ZMO1705, Thioredoxin domain protein, Zymomonas mobilis

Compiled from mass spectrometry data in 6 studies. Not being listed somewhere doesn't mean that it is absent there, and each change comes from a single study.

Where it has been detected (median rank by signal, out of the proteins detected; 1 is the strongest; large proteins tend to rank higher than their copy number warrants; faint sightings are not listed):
• cultured cells  #490 of 1500 (6 studies, 260 to 960)

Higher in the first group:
• oxygen exposure for 60 min vs anaerobic time zero [Zymomonas mobilis ZM4 cultures in minimal glucose medium]: 1.6-fold (n=3)
• oxygen exposure for 120 min vs anaerobic time zero [Zymomonas mobilis ZM4 cultures in minimal glucose medium]: 1.6-fold (n=3)
• cellobiose-adapted growth vs glucose growth [cell pellets of Zymomonas mobilis ZM4 expressing Caulobacter crescentus glycosyl hydrolase GH3]: 2.4-fold (n=3)
• cellobiose-adapted growth vs glucose growth [extracellular fraction (culture supernatant) of Zymomonas mobilis ZM4 expressing Caulobacter crescentus glycosyl hydrolase GH3]: 1.9-fold (n=3)
• aerobic vs anaerobic growth, rich medium, growth phase [Zymomonas mobilis ZM4 cells grown in rich medium with glucose]: 2.2-fold (n=3)
• aerobic vs anaerobic growth, rich medium, stationary phase [Zymomonas mobilis ZM4 cells grown in rich medium with glucose]: 2.4-fold (n=3)
• 6 h vs first sample during ammonium-limited shift to N2 fixation [anaerobic minimal-medium cultures of Zymomonas mobilis ZM4 grown on glucose]: 2.1-fold (n=3)
• 25% hydrolysate vs minimal medium [Zymomonas mobilis ZM4 cultures grown anaerobically]: 1.8-fold (n=3)
• 50% hydrolysate vs minimal medium [Zymomonas mobilis ZM4 cultures grown anaerobically]: 2-fold (n=3)
• 100% hydrolysate vs minimal medium [Zymomonas mobilis ZM4 cultures grown anaerobically]: 2.8-fold (n=3)
• 0.3 M ethanol vs untreated minimal medium [Zymomonas mobilis ZM4 cultures grown anaerobically]: 1.5-fold (n=3); this study has 4 more such comparisons